Os03g0252800 – Long chain base biosynthesis protein 1a, Oryza sativa

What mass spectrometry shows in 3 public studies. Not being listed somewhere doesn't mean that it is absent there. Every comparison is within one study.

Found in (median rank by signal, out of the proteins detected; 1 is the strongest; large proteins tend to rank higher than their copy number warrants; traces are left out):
• leaf — no. 2200 of 5400 (2 studies, 1700 to 2800)
• shoot — no. 2600 of 4300 (1 study)
• shoot (Oryza sativa with Rhizoctonia solani) — no. 2700 of 4300 (1 study)
• seed — no. 3300 of 6000 (1 study)